## Sulpiride

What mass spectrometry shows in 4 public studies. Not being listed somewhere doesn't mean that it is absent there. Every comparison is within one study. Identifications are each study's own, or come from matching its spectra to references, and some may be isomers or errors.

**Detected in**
- drinking water (microbial community)  1 study
- river water (microbial community)  1 study

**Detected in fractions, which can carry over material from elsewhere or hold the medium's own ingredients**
- stromatolite barrage pool water, dissolved organic matter (microbial community)  1 study
- coastal seawater, dissolved organic matter (microbial community)  1 study